Equus caballus LOC100065786 (Small ribosomal subunit protein eS17)

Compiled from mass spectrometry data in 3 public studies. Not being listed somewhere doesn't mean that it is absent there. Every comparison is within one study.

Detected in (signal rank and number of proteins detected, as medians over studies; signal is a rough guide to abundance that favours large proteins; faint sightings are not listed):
- articular cartilage [no. 810 of 3000 (1 study)]
- superficial digital flexor tendon [no. 1000 of 4600 (1 study)]
- common digital extensor tendon [no. 1000 of 3800 (1 study)]
- left atrium [no. 950 of 3100 (1 study)]
- deep digital flexor tendon [no. 1100 of 3900 (1 study)]
- right atrium [no. 1100 of 3000 (1 study)]
- left ventricle [no. 1200 of 2700 (1 study)]